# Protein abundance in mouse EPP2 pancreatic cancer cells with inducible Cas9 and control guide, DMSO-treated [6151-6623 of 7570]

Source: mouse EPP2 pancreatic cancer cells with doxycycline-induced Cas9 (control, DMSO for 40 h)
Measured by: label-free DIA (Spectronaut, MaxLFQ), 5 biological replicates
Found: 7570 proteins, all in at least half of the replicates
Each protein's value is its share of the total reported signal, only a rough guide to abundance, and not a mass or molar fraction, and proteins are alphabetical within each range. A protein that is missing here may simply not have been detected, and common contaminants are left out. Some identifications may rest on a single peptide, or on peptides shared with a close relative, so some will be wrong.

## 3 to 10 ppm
Gene	Name
2700097O09Rik	RIKEN cDNA 2700097O09 gene
Abcd4	Lysosomal cobalamin transporter ABCD4
Abtb3	Ankyrin repeat- and BTB/POZ domain-containing protein 3
Acd	Adrenocortical dysplasia protein
Acyp2	Acylphosphatase-2
Afap1	Actin filament-associated protein 1
Agrn	Agrin
Aktip	AKT-interacting protein
Alkbh2	DNA oxidative demethylase ALKBH2
Als2	Alsin
Amn1	Protein AMN1 homolog
Ankib1	Ankyrin repeat and IBR domain-containing protein 1
Ankrd11	Ankyrin repeat domain-containing protein 11
Ankrd13c	Ankyrin repeat domain-containing protein 13C
Ankrd54	Ankyrin repeat domain-containing protein 54
Ap1s2	AP-1 complex subunit sigma-2
Apc	Adenomatous polyposis coli protein
Apex2	DNA-(apurinic or apyrimidinic site) endonuclease 2
Aplp2	Amyloid beta precursor like protein 2
App	Amyloid-beta precursor protein
Arfip2	Arfaptin-2
Arhgap6	Rho GTPase-activating protein 6
Arl10	ADP-ribosylation factor-like protein 10
Arl15	ADP-ribosylation factor-like protein 15
Arrb1	Beta-arrestin-1
Asxl2	Putative Polycomb group protein ASXL2
Atf6	Cyclic AMP-dependent transcription factor ATF-6 alpha
Atf6b	Cyclic AMP-dependent transcription factor ATF-6 beta
Atp13a3	Polyamine-transporting ATPase 13A3
Avl9	Late secretory pathway protein AVL9 homolog
B3galnt1	UDP-GalNAc:beta-1,3-N-acetylgalactosaminyltransferase 1
B3GNT2	N-acetyllactosaminide beta-1,3-N-acetylglucosaminyltransferase 2
Bap1	Ubiquitin carboxyl-terminal hydrolase BAP1
Bard1	BRCA1-associated RING domain protein 1
Bcap29	B-cell receptor-associated protein 29
Bcor	BCL-6 corepressor
Bicra	BRD4-interacting chromatin-remodeling complex-associated protein
Blm	RecQ-like DNA helicase BLM
Bloc1s3	Biogenesis of lysosome-related organelles complex 1 subunit 3
Bloc1s6	Biogenesis of lysosome-related organelles complex 1 subunit 6
Bltp3a	UHRF1 (ICBP90) binding protein 1
Borcs5	BLOC-1-related complex subunit 5
Brf1	Transcription factor IIIB 90 kDa subunit
Brpf3	Bromodomain and PHD finger-containing protein 3
Ca12	Carbonic anhydrase 12
Cacnb2	Voltage-dependent L-type calcium channel subunit beta-2
Capn15	Calpain-15
Casp9	Caspase-9
Cbx6	Chromobox protein homolog 6
Ccdc85b	Coiled-coil domain-containing protein 85B
Ccdc88c	Protein Daple
Cd151	CD151 antigen
Cd4	T-cell surface glycoprotein CD4
Cdc42se1	CDC42 small effector protein 1
Cdc6	Cell division control protein 6 homolog
Cdca7	Cell division cycle-associated protein 7
Cdk19	Cyclin-dependent kinase 19
Cdkn1b	Cyclin-dependent kinase inhibitor 1B
Cdyl2	Chromodomain Y-like protein 2
Cenpc	Centromere protein C
Cenpm	Centromere protein M
Cenpt	Centromere protein T
Cfap36	Cilia- and flagella-associated protein 36
Chac2	Putative glutathione-specific gamma-glutamylcyclotransferase 2
Chchd5	Coiled-coil-helix-coiled-coil-helix domain-containing protein 5
Chd7	Chromodomain-helicase-DNA-binding protein 7
Chml	Rab proteins geranylgeranyltransferase component A 2
Chpf2	Hexosyltransferase
Cinp	Cyclin-dependent kinase 2-interacting protein
Cln8	Protein CLN8
Cmip	C-Maf-inducing protein
Cntrob	Centrobin
Coa5	Cytochrome c oxidase assembly factor 5
Cpne8	Copine-8
Cradd	Death domain-containing protein CRADD
Crat	Carnitine O-acetyltransferase
Crocc	Rootletin
Crppa	D-ribitol-5-phosphate cytidylyltransferase
Crtc1	CREB-regulated transcription coactivator 1
Crtc3	CREB-regulated transcription coactivator 3
Crybg1	Crystallin beta-gamma domain containing 1
Cspg4	Chondroitin sulfate proteoglycan 4
Cwf19l2	CWF19-like protein 2
Cyp4f16	Cytochrome P450 CYP4F16
Dcaf4	DDB1 and CUL4 associated factor 4
Dcaf6	DDB1- and CUL4-associated factor 6
Ddx19b	RNA helicase
Dennd1a	DENN domain-containing protein 1A
Dennd2a	DENN domain-containing protein 2A
Dennd6a	Protein DENND6A
Dgkd	Diacylglycerol kinase delta
Dgkz	Diacylglycerol kinase zeta
Dhrsx	Polyprenol dehydrogenase
Dhx32	Putative pre-mRNA-splicing factor ATP-dependent RNA helicase DHX32
Dip2c	Disco interacting protein 2 homolog C
Dipk1b	Divergent protein kinase domain 1B
Dipk2a	Divergent protein kinase domain 2A
Dlec1	Deleted in lung and esophageal cancer protein 1 homolog
Dlg5	Disks large homolog 5
Dlx2/Dlx5	Homeobox protein DLX-2
Dnajb2	DnaJ homolog subfamily B member 2
Dnajc11	DnaJ homolog subfamily C member 11
Dnajc16	DnaJ homolog subfamily C member 16
Dnmbp	Dynamin-binding protein
Dpp8	Dipeptidyl peptidase 8
Dtnbp1	Dysbindin
Dusp7	Dual specificity protein phosphatase 7
Dync2i1	Cytoplasmic dynein 2 intermediate chain 1
Eapp	E2F-associated phosphoprotein
Edem2	ER degradation-enhancing alpha-mannosidase-like protein 2
Edrf1	Erythroid differentiation-related factor 1
Eeig2	EEIG family member 2
Efnb2	Ephrin-B2
ENSEMBL:ENSBTAP00000037665	taurus) similar to Pregnancy zone protein, partial
Entpd6	Ectonucleoside triphosphate diphosphohydrolase 6
Ercc1	DNA excision repair protein ERCC-1
Ern1	Serine/threonine-protein kinase/endoribonuclease IRE1
Esrra	Steroid hormone receptor ERR1
Etv3	ETS translocation variant 3
Evi5	Ecotropic viral integration site 5 protein
Ext2	Exostosin-2
Fam110a	Protein FAM110A
Fam110c	Protein FAM110C
Fam120b	Constitutive coactivator of peroxisome proliferator-activated receptor gamma
Fam98c	Family with sequence similarity 98, member C
Fat1	FAT atypical cadherin 1
Fbln2	Fibulin-2
Fbxl12	F-box/LRR-repeat protein 12
Fbxl6	F-box/LRR-repeat protein 6
Fbxo21	F-box only protein 21
Fbxo45	F-box/SPRY domain-containing protein 1
Fem1aa	Protein fem-1 homolog A-A
Fem1c	Protein fem-1 homolog C
Fer	Tyrosine-protein kinase Fer
Ferry3	FERRY endosomal RAB5 effector complex subunit 3
Fgd1	FYVE, RhoGEF and PH domain-containing protein 1
Fgd3	FYVE, RhoGEF and PH domain-containing protein 3
Flvcr1	Choline/ethanolamine transporter FLVCR1
Fmc1	Protein FMC1 homolog
Fmn1	Formin-1
Foxe3	Forkhead box protein E3
Foxj3	Forkhead box protein J3
FRRS1	Ferric-chelate reductase 1
Furin	Furin
Fzd6	Frizzled-6
Galnt10	Polypeptide N-acetylgalactosaminyltransferase 10
Gch1	GTP cyclohydrolase 1
Gdap2	Ganglioside-induced differentiation-associated protein 2
Gdpgp1	GDP-D-glucose phosphorylase 1
Gen1	Flap endonuclease GEN homolog 1
Ggact	Gamma-glutamylaminecyclotransferase
Gid4	Glucose-induced degradation protein 4 homolog
Glrx2	Glutaredoxin-2, mitochondrial
Glt8d1	Glycosyltransferase 8 domain-containing protein 1
Gm14124	Predicted gene 14124
Gm14295	Novel KRAB box and zinc finger, C2H2 type domain containing protein
Gmnn	Geminin
Gnb1l	Guanine nucleotide-binding protein subunit beta-like protein 1
Gnb4	Guanine nucleotide-binding protein subunit beta-4
Gorasp1	Golgi reassembly-stacking protein 1
Gpat4	Glycerol-3-phosphate acyltransferase 4
Gpc6	Glypican-6
Grcc10	Protein C10
Gtf2ird1	General transcription factor II-I repeat domain-containing protein 1
Hacl1	2-hydroxyacyl-CoA lyase 1
Hdac5	Histone deacetylase 5
Herpud1	Homocysteine-responsive endoplasmic reticulum-resident ubiquitin-like domain member 1 protein
Hexa	Beta-hexosaminidase subunit alpha
Hexb	Beta-hexosaminidase subunit beta
Hhip	Hedgehog-interacting protein
Hic1	Hypermethylated in cancer 1 protein
Hivep2	Transcription factor HIVEP2
Hlcs	Biotin--protein ligase
Hmg20b	SWI/SNF-related matrix-associated actin-dependent regulator of chromatin subfamily E member 1-related
Hook2	Protein Hook homolog 2
Hps1	BLOC-3 complex member HPS1
Hps3	BLOC-2 complex member HPS3
Hrob	Homologous recombination OB-fold protein
Ice1	Little elongation complex subunit 1
Id1	DNA-binding protein inhibitor ID-1
Ift27	Intraflagellar transport protein 27 homolog
Ift52	Intraflagellar transport protein 52 homolog
Il6st	Interleukin-6 receptor subunit beta
Insr	Insulin receptor
Ints15	Integrator complex subunit 15
Ints6l	Integrator complex subunit 6-like
Iqsec1	IQ motif and SEC7 domain-containing protein 1
Irak4	Interleukin-1 receptor-associated kinase 4
Ireb2	Iron-responsive element-binding protein 2
Itfg2	KICSTOR complex protein ITFG2
Itm2b	Integral membrane protein 2B
Itm2c	Integral membrane protein 2C
Jtb	Protein JTB
Kcnab2	Voltage-gated potassium channel subunit beta-2
Kcnn4	Intermediate conductance calcium-activated potassium channel protein 4
Kctd17	Potassium channel tetramerisation domain containing 17
Kctd20	BTB/POZ domain-containing protein KCTD20
Kif16b	Kinesin-like protein KIF16B
Kif21b	Kinesin-like protein KIF21B
Kif7	Kinesin-like protein KIF7
Klf16	Krueppel-like factor 16
Krit1	Krev interaction trapped protein 1
Kyat1	Kynurenine--oxoglutarate transaminase 1
Lamtor2	Ragulator complex protein LAMTOR2
Larp1b	La ribonucleoprotein domain family, member 1B
Lix1l	LIX1-like protein
Lmbrd1	Lysosomal cobalamin transport escort protein LMBD1
Lpin1	Phosphatidate phosphatase LPIN1
Lrba	Lipopolysaccharide-responsive and beige-like anchor protein
Lrig1	Leucine-rich repeats and immunoglobulin-like domains protein 1
Lrrc14	Leucine-rich repeat-containing protein 14
Lrrk2	Leucine-rich repeat serine/threonine-protein kinase 2
Lztr1	Leucine-zipper-like transcriptional regulator 1
Lzts2	Leucine zipper putative tumor suppressor 2
Maf1	Repressor of RNA polymerase III transcription MAF1 homolog
Mafk	Transcription factor MafK
Man2a2	Alpha-mannosidase 2x
Map3k1	Mitogen-activated protein kinase kinase kinase 1
Map3k6	Mitogen-activated protein kinase kinase kinase 6
Map6	Microtubule-associated protein 6
Mapk6	Mitogen-activated protein kinase 6
Matn1	Matrilin-1
Mcph1	Microcephalin
Mcrip2	MAPK regulated corepressor interacting protein 2
Mea1	Male-enhanced antigen 1
Med8	Mediator of RNA polymerase II transcription subunit 8
Mettl18	Histidine protein methyltransferase 1 homolog
Mgrn1	E3 ubiquitin-protein ligase MGRN1
Micos10	MICOS complex subunit Mic10
Mid1	E3 ubiquitin-protein ligase Midline-1
Mitf	Microphthalmia-associated transcription factor
Mmachc	Cyanocobalamin reductase / alkylcobalamin dealkylase
Mnd1	Meiotic nuclear division protein 1 homolog
Mob3a	MOB kinase activator 3A
Mplkip	M-phase-specific PLK1-interacting protein
Mrm1	rRNA methyltransferase 1, mitochondrial
Msl1	Male-specific lethal 1 homolog
Mterf4	Transcription termination factor 4, mitochondrial
Mtmr14	Phosphatidylinositol-3,5-bisphosphate 3-phosphatase MTMR14
Mtrf1	Peptide chain release factor 1, mitochondrial
Mttp	Microsomal triglyceride transfer protein large subunit
Mtus1	Microtubule-associated tumor suppressor 1 homolog
Mus81	Structure-specific endonuclease subunit MUS81
Myo5c	Myosin VC
Mysm1	Deubiquitinase MYSM1
Nagk	N-acetyl-D-glucosamine kinase
Nat9	Alpha/beta-tubulin-N-acetyltransferase 9
Natd1	Protein NATD1
Ndel1	Nuclear distribution protein nudE-like 1
Neil1	Endonuclease 8-like 1
Nek1	Serine/threonine-protein kinase Nek1
Nf2	Merlin
Nkapd1	NKAP domain containing 1
Nkiras2	NF-kappa-B inhibitor-interacting Ras-like protein 2
Nlrc4	NLR family CARD domain-containing protein 4
Nme6	Nucleoside diphosphate kinase 6
Nmi	N-myc-interactor
Nudt18	8-oxo-dGDP phosphatase NUDT18
Nus1	Dehydrodolichyl diphosphate synthase complex subunit Nus1
Nwd1	NACHT domain- and WD repeat-containing protein 1
Ofd1	Centriole and centriolar satellite protein OFD1
Osbpl1a	Oxysterol-binding protein-related protein 1
Osbpl5	Oxysterol-binding protein-related protein 5
P3h2	Prolyl 3-hydroxylase 2
Pagr1a	PAXIP1-associated glutamate-rich protein 1A
Parl	Presenilin-associated rhomboid-like protein, mitochondrial
Parp4	Protein mono-ADP-ribosyltransferase PARP4
Pbx3	Pre-B-cell leukemia transcription factor 3
Pdss1	All trans-polyprenyl-diphosphate synthase PDSS1
Pex3	Peroxisomal biogenesis factor 3
Pex7	Peroxisomal targeting signal 2 receptor
Phf21a	PHD finger protein 21A
Phka2	Phosphorylase b kinase regulatory subunit alpha, liver isoform
Phospho2	Pyridoxal phosphate phosphatase PHOSPHO2
Phrf1	PHD and RING finger domain-containing protein 1
Pip5k1c	Phosphatidylinositol 4-phosphate 5-kinase type-1 gamma
Pja2	E3 ubiquitin-protein ligase Praja-2
Pklr	Pyruvate kinase PKLR
Pkmyt1	Membrane-associated tyrosine- and threonine-specific cdc2-inhibitory kinase
Pkn3	Serine/threonine-protein kinase N3
Pla2g12a	Group XIIA secretory phospholipase A2
Pla2g6	85/88 kDa calcium-independent phospholipase A2
Plaur	Urokinase plasminogen activator surface receptor
Plpp6	Polyisoprenoid diphosphate/phosphate phosphohydrolase PLPP6
Plxna2	Plexin-A2
Ppm1d	Protein phosphatase 1D
Ppm1l	Protein phosphatase 1L
Ppp2r5b	Serine/threonine-protein phosphatase 2A 56 kDa regulatory subunit beta isoform
Prkch	Protein kinase C eta type
Prorsd1	Prolyl-tRNA synthetase associated domain-containing protein 1
Prss23	Serine protease 23
Ptov1	Prostate tumor-overexpressed gene 1 protein homolog
Ptp4a1	Protein tyrosine phosphatase type IVA 1
Ptpn6	Tyrosine-protein phosphatase non-receptor type 6
Ptprs	Receptor-type tyrosine-protein phosphatase S
Pwwp2a	PWWP domain-containing protein 2A
Q3UE31	Uncharacterized protein KIAA0930 homolog
Q9CR55	UPF0547 protein C16orf87 homolog
Rabif	Guanine nucleotide exchange factor MSS4
Rad17	Cell cycle checkpoint protein RAD17
Rad51b	DNA repair protein RAD51 homolog 2
Rad54b	DNA repair and recombination protein RAD54B
Ranbp17	Ran-binding protein 17
Rara	Retinoic acid receptor alpha
Rasal2	RAS protein activator like 2
Rassf8	Ras association domain-containing protein 8
Reep3	Receptor expression-enhancing protein 3
Reep6	Receptor expression-enhancing protein 6
Rexo1	RNA exonuclease 1 homolog
Rfxap	Regulatory factor X-associated protein
Rgl1	Ral guanine nucleotide dissociation stimulator-like 1
Rgl2	Ral guanine nucleotide dissociation stimulator-like 2
Rgp1	RAB6A-GEF complex partner protein 2
Ric1	Guanine nucleotide exchange factor subunit RIC1
Rin2	Ras and Rab interactor 2
Ring1	E3 ubiquitin-protein ligase RING1
Rnf123	E3 ubiquitin-protein ligase RNF123
Rnf5	E3 ubiquitin-protein ligase RNF5
rp9	Retinitis pigmentosa 9 protein homolog
Rreb1	Ras-responsive element-binding protein 1
Rtn4ip1	NAD(P)H oxidoreductase RTN4IP1, mitochondrial
Sall1	Sal-like protein 1
Sall2	Sal-like protein 2
Sass6	Spindle assembly abnormal protein 6 homolog
Satb2	DNA-binding protein SATB2
Scai	Protein SCAI
Scaper	S phase cyclin A-associated protein in the ER
Scoc	Short coiled-coil protein
Sdf4	45 kDa calcium-binding protein
Sdhaf4	Succinate dehydrogenase assembly factor 4, mitochondrial
Senp6	Sentrin-specific protease 6
Serf2	Small EDRK-rich factor 2
Serpinb2	Plasminogen activator inhibitor 2, macrophage
Sgk3	Serine/threonine-protein kinase Sgk3
Sgms1	Phosphatidylcholine:ceramide cholinephosphotransferase 1
Sh2d5	SH2 domain-containing protein 5
Sh3rf1	E3 ubiquitin-protein ligase SH3RF1
Shf	SH2 domain-containing adapter protein F
Shkbp1	SH3KBP1-binding protein 1
Shox2	Short stature homeobox protein 2
Siah1b	E3 ubiquitin-protein ligase SIAH1B
Sirt4	NAD-dependent protein lipoamidase sirtuin-4, mitochondrial
Siva1	Apoptosis regulatory protein Siva
Slc25a28	Mitoferrin-2
Slc25a46	Mitochondrial outer membrane protein SLC25A46
Slc35b1	Solute carrier family 35 member B1
Slc50a1	Sugar transporter SWEET1
Slc7a6	Y+L amino acid transporter 2
Slc9a1	Sodium/hydrogen exchanger 1
Snta1	Alpha-1-syntrophin
Snx14	Sorting nexin-14
Snx33	Sorting nexin-33
Sorbs3	Vinexin
Sox9	Transcription factor SOX-9
Spice1	Spindle and centriole-associated protein 1
Spin4	Spindlin-4
Spire1	Protein spire homolog 1
Spire2	Protein spire homolog 2
Spns1	Protein spinster homolog 1
Srd5a3	Polyprenal reductase
Srf	Serum response factor
St3gal4	CMP-N-acetylneuraminate-beta-galactosamide-alpha-2,3-sialyltransferase 4
Steap1	STEAP1 protein
Stk16	Serine/threonine-protein kinase 16
Sts	Steryl-sulfatase
Stxbp4	Syntaxin-binding protein 4
Szt2	KICSTOR complex protein SZT2
Tada2b	Transcriptional adaptor 2B
Tada3	Transcriptional adapter 3
Tatdn2	TatD DNase domain containing 2
Tbc1d22b	TBC1 domain family, member 22B
Tbc1d7	TBC1 domain family member 7
Tceanc2	Transcription elongation factor A N-terminal and central domain-containing protein 2
Tcf7l2	Transcription factor 7-like 2
Tcirg1	V-type proton ATPase subunit a
Tep1	Telomerase protein component 1
Terf2ip	Telomeric repeat-binding factor 2-interacting protein 1
Tet3	Methylcytosine dioxygenase TET3
Tex2	Testis-expressed protein 2
Tgfb3	Transforming growth factor beta-3 proprotein
Tgfbr1	TGF-beta receptor type-1
Thnsl1	Threonine synthase-like 1
Timm17a	Mitochondrial import inner membrane translocase subunit Tim17-A
Tle5	TLE family member 5
Tm9sf1	Transmembrane 9 superfamily member 1
Tmem128	Transmembrane protein 128
Tmem256	Transmembrane protein 256
Tmem30a	Cell cycle control protein 50A
Tmem41b	Transmembrane protein 41B
Tmem68	DGAT1/2-independent enzyme synthesizing storage lipids
Tnk2	Activated CDC42 kinase 1
Tpd52l1	Tumor protein D53
Tprn	Taperin
Traf7	E3 ubiquitin-protein ligase TRAF7
Trdmt1	tRNA (cytosine(38)-C(5))-methyltransferase
Trim11	E3 ubiquitin-protein ligase TRIM11
Trim35	E3 ubiquitin-protein ligase TRIM35
Trim44	Tripartite motif-containing protein 44
Trim65	E3 ubiquitin-protein ligase TRIM65
Trp53rka	non-specific serine/threonine protein kinase
Trub1	Pseudouridylate synthase TRUB1
Tspan31	Tetraspanin-31
Ttc14	Tetratricopeptide repeat protein 14
Ttc8	Tetratricopeptide repeat protein 8
Ttll4	Tubulin monoglutamylase TTLL4
Tubgcp5	Gamma-tubulin complex component 5
Txndc11	Thioredoxin domain-containing protein 11
Txndc15	Thioredoxin domain-containing protein 15
Txnip	Thioredoxin-interacting protein
Txnl4b	Thioredoxin-like protein 4B
Uba52	Ubiquitin-ribosomal protein eL40 fusion protein
Ugt1a7	UDP-glucuronosyltransferase 1A7
Ung	Uracil-DNA glycosylase
Unk	RING finger protein unkempt homolog
Upp1	Uridine phosphorylase 1
Usb1	U6 snRNA phosphodiesterase 1
Usp32	Ubiquitin carboxyl-terminal hydrolase 32
Usp33	Ubiquitin carboxyl-terminal hydrolase 33
Vma12	Vacuolar ATPase assembly protein VMA12
Vma21	Vacuolar ATPase assembly integral membrane protein Vma21
Vps37a	Vacuolar protein sorting-associated protein 37A
Vps8	Vacuolar protein sorting-associated protein 8 homolog
Wdfy2	WD repeat and FYVE domain-containing protein 2
Wdr35	WD repeat-containing protein 35
Wdr62	WD repeat-containing protein 62
Whr1	Winged helix repair factor 1
Xdh	Xanthine dehydrogenase/oxidase
Xpc	DNA repair protein complementing XP-C cells homolog
Xrcc3	DNA repair protein XRCC3
Yif1a	Protein YIF1A
Zbed6	Zinc finger BED domain-containing protein 6
Zc3hav1l	Zinc finger CCCH-type antiviral protein 1-like
Zdhhc5	Palmitoyltransferase ZDHHC5
Zeb2	Zinc finger E-box-binding homeobox 2
Zfhx3	Zinc finger homeobox protein 3
Zfp217	Zinc finger protein 217
Zfp292	Zinc finger protein 292
Zfp407	Zinc finger protein 407
Zfp420	Zfp420 protein
Zfp444	Zinc finger protein 444
Zfp512b	Zinc finger protein 512B
Zfp53	KRAB-containing zinc-finger protein KRAZ1
Zfp644	Zinc finger protein 644
Zfp7	Zinc finger protein 7
Zfp729b	AA987161 protein
Zfp825	Zinc finger protein 825
Zfyve1	Zinc finger FYVE domain-containing protein 1
Zfyve26	Zinc finger FYVE domain-containing protein 26
Zfyve9	Zinc finger FYVE domain-containing protein
Znf106	Zinc finger protein 106
Znf24	Zinc finger protein 24
Znf451	E3 SUMO-protein ligase ZNF451
Znf513	Zinc finger protein 513
Znf532	Zinc finger protein 532
Znf583	Zinc finger protein 583
Znf629	Zinc finger protein 629
Znf787	Zinc finger protein 787
Znf865	Zinc finger protein 865
Zranb3	DNA annealing helicase and endonuclease ZRANB3

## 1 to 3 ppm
Symbol	Protein name
Acvr1	Activin receptor type-1
Arsk	Arylsulfatase K
Cox11	Cytochrome c oxidase assembly protein COX11, mitochondrial
Mknk1	MAP kinase-interacting serine/threonine-protein kinase 1
Nsmaf	Protein FAN
Palm	Paralemmin-1
Prcp	Lysosomal Pro-X carboxypeptidase
Proser1	Proline and serine-rich protein 1
Rrad	GTP-binding protein RAD
Slc19a1	Reduced folate transporter
Slc25a32	Solute carrier family 25 member 32
Taf1c	TATA box-binding protein-associated factor RNA polymerase I subunit C
Tenm4	Teneurin-4
Tln2	Talin-2